# Ugt1a6b, UDP-glucuronosyltransferase, Mus musculus [K9J7B2]

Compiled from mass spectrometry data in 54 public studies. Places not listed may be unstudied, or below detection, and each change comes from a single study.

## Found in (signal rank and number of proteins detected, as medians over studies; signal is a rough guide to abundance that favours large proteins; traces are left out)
gonadal white adipose tissue [#260 of 1000 (1 study)]
liver [#820 of 4800 (43 studies, middle half 580 to 1600)]
hepatocytes [#1100 of 6600 (3 studies, 140 to 3600)]
gonadal white adipocytes [#1200 of 7600 (1 study)]
3T3-L1 adipocytes [#710 of 2200 (1 study)]
gonadal adipose tissue [#2900 of 6400 (1 study)]
adipose tissue [#3300 of 6500 (1 study)]
reprogrammed hepatocytes [#2600 of 3800 (1 study)]
lung [#4400 of 8800 (2 studies, 3300 to 5500)]

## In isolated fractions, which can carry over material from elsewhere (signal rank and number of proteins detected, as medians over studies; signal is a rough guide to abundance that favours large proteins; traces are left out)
liver, mitochondria [#330 of 1900 (2 studies, 160 to 490)]
liver, extracellular vesicles [#360 of 1400 (1 study)]
adipocytes, extracellular vesicles [#470 of 1800 (1 study)]
gonadal white adipocytes, culture medium [#1800 of 6900 (1 study)]

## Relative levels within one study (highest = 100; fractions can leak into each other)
liver 100, kidney 13, brain 12
liver 100, gonadal adipose tissue 84, subcutaneous white adipose tissue 47, lung 15

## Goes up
CYLD-deficient vs wild-type, day 3 of reprogramming, in mouse embryonic fibroblasts and early iPSC colonies during reprogramming with Yamanaka factors: 1.6x (n=3)
CYLD-deficient vs wild-type, day 4 of reprogramming, in mouse embryonic fibroblasts and early iPSC colonies during reprogramming with Yamanaka factors: 1.6x (n=3)
day 3 vs day 0 of reprogramming, wild-type, in mouse embryonic fibroblasts and early iPSC colonies during reprogramming with Yamanaka factors: quantified only in WT day 3 (n=3)
4 weeks vs 1 week of age, in liver of C57BL/6J mice: 1.8x (n=10)

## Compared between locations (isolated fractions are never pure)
kidney vs liver, ZT4, in Mus musculus nuclear extract: quantified only in Liver ZT4 (n=3)
kidney vs liver, ZT7, in Mus musculus nuclear extract: quantified only in Liver ZT7 (n=3)
kidney vs liver, ZT10, in Mus musculus nuclear extract: quantified only in Liver ZT10 (n=3)
lobule layer 8 vs lobule layer 1, in hepatocytes sorted by CD73 and E-cadherin from mouse liver: 1.8x lower (n=5)
liver vs brain, in Mus musculus: 26x higher (n=2)
liver vs brain, in Mus musculus: 8.5x higher (n=2)
lung vs liver, ZT7, in Mus musculus nuclear extract: quantified only in Liver ZT7 (n=3)
lung vs liver, ZT10, in Mus musculus nuclear extract: quantified only in Liver ZT10 (n=3)